SEC24A (Protein transport protein Sec24A) in Bos taurus [A6QNT8]

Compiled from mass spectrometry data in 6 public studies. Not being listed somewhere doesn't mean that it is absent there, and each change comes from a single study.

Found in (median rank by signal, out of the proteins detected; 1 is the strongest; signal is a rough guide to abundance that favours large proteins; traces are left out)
  submandibular gland [rank 890 of 3100 (1 study)]
  kidney [rank 1700 of 5200 (1 study)]
  granulosa cells [rank 1500 of 4100 (1 study)]
  MDBK cells (Bos taurus with Caprine alphaherpesvirus 1) [rank 1900 of 3100 (1 study)]
  myoblasts [rank 2400 of 4800 (1 study)]
  MDBK cells [rank 2000 of 3100 (1 study)]

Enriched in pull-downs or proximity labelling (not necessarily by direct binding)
  anti-alpha4s pull-down vs OX8 control antibody pull-down [immunoprecipitates from bovine testis]: 5.6× (n=4)